== GET1 – Golgi to ER traffic protein 1 in Saccharomyces cerevisiae ==

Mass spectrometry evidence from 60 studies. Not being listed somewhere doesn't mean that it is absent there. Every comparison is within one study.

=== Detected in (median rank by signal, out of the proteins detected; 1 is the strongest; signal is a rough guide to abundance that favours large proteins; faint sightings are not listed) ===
* cultured cells	rank 1400 of 3500 (51 studies, middle half 1200 to 1700)

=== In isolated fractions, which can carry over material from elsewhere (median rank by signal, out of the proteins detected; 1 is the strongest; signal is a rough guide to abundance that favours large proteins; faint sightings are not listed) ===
* cultured cells, ER membranes, Elo3 immunoisolation	rank 240 of 2100 (1 study)
* cultured cells, vacuolar membrane	rank 280 of 2600 (1 study)
* cultured cells, ER membranes, Rtn1 immunoisolation	rank 240 of 1600 (1 study)
* cultured cells, 6,000 g pellet	rank 620 of 4000 (1 study)
* cultured cells, vacuoles	rank 460 of 2000 (2 studies, 400 to 520)
* cultured cells, 3,000 g pellet	rank 770 of 3900 (1 study)
* cultured cells, 1,000 g pellet	rank 860 of 3900 (1 study)
* cultured cells, 12,000 g pellet	rank 840 of 3600 (1 study)
* cultured cells, mitochondria	rank 830 of 3500 (2 studies, 600 to 1100)
* cultured cells, insoluble fraction	rank 840 of 3200 (1 study)
* cultured cells, carbonate-washed membranes	rank 860 of 2900 (1 study)

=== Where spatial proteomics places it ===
* endoplasmic reticulum	yeast cells

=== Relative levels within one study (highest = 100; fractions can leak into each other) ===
* fractions of cultured cells: ER membranes, Rtn1 immunoisolation 100, carbonate-washed membranes 16, crude membranes 6, whole 3
* fractions of cultured cells: 6,000 g pellet 100, 3,000 g pellet 86, 1,000 g pellet 68, 12,000 g pellet 47, down to 24,000 g pellet 16

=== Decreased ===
* Saccharomyces cerevisiae cells | 42 °C for 60 min vs 25 °C, Hsf1-depleted Msn2/4-deleted cells | 1.9× (n=3)
* Saccharomyces cerevisiae cells | 37 °C for 60 min vs 25 °C, Hsf1-depleted Msn2/4-deleted cells | 1.8× (n=3)
* clarified lysate of Saccharomyces cerevisiae BY4742 cells from log-phase culture | desiccated and rehydrated soluble fraction vs total lysate | 7.3× (n=3)

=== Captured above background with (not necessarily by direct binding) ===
* anti-ALFA pull-downs from Saccharomyces cerevisiae cells | ALFA-tagged Lcb1 pull-down vs untagged control pull-down | 3.9× (n=3)
* anti-ALFA pull-downs from Saccharomyces cerevisiae cells | ALFA-tagged Lcb1 lacking transmembrane helix 1 pull-down vs untagged control pull-down | 4.4× (n=3)

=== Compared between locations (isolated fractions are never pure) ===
* Saccharomyces cerevisiae cells expressing Elo3 bait grown in SCD complete medium | Elo3-isolated ER membranes vs whole cell lysate | 42× higher (n=3)
* Saccharomyces cerevisiae cells expressing Rtn1 bait grown in SCD complete medium | Rtn1-isolated ER membranes vs whole cell lysate | 36× higher (n=3)